== PA5138 Solute-binding protein family 3/N-terminal domain-containing protein in Pseudomonas aeruginosa [Q9HU46] ==

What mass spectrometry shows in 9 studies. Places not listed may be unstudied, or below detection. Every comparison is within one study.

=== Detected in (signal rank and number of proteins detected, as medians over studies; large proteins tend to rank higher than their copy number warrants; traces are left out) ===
- cultured cells  rank 1300 of 3300 (7 studies, 590 to 1800)
- cultured cells (Pseudomonas aeruginosa with Pseudomonas phage phiKZ)  rank 1400 of 3300 (1 study)
- intracellular in epithelial cells (Pseudomonas aeruginosa with Homo sapiens)  rank 2300 of 4200 (1 study)

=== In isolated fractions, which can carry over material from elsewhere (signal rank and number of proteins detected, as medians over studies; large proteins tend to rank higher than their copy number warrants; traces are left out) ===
- cultured cells, culture medium  rank 160 of 590 (1 study)
- cultured cells, cell surface  rank 250 of 930 (1 study)

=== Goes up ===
- Pseudomonas aeruginosa clinical isolate LESB58 grown in cation-adjusted Mueller-Hinton broth | hydrogen peroxide (2 h) vs untreated 2 h control | 1.6x (n=4)

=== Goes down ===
- Pseudomonas aeruginosa clinical isolate LESB58 grown in cation-adjusted Mueller-Hinton broth | aztreonam (4 h) vs untreated 4 h control | 1.8x (n=4)
- Pseudomonas aeruginosa clinical isolate LESB58 grown in cation-adjusted Mueller-Hinton broth | piperacillin (4 h) vs untreated 4 h control | 2.4x (n=4)